## Bacillus subtilis mtrB, Transcription attenuation protein MtrB [P19466]

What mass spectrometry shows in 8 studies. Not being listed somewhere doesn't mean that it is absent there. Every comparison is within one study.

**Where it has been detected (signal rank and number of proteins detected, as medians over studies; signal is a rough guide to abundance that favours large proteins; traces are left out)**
- spores and germinating cells: rank 290 of 1500 (1 study)
- cultured cells: rank 460 of 1700 (5 studies, 300 to 1000)
- pellicle biofilm: rank 660 of 2500 (1 study)
- spores: rank 600 of 1300 (1 study)

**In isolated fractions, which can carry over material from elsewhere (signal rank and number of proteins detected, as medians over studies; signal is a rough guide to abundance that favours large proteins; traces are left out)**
- cultured cells, soluble fraction: rank 380 of 1700 (1 study)

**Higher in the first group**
- Bacillus subtilis PY79 cells with clean deletion of rsbRA-rsbS and all other stressosome components; 3% ethanol (60 min) vs untreated, in stressosome deletion strain: 1.5-fold (n=3)
- Bacillus subtilis PY79 cells with stop codons in rsbRA and rsbS and deletion of other stressosome components; 3% ethanol (60 min) vs untreated, in rsbRA/rsbS stop-codon strain: 2.3-fold (n=3)
- Bacillus subtilis cultures grown in LB medium at 37 °C; 60 min at 54 °C vs before heat shock, wild type: 1.9-fold (n=3)
- Bacillus subtilis cultures grown in LB medium at 37 °C; ymcA deletion vs wild type, before heat shock: 3.3-fold (n=3)

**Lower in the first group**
- pellicle biofilm of Bacillus subtilis NCIB 3610; 20 h vs 8 h of biofilm growth: 1.6-fold (n=3)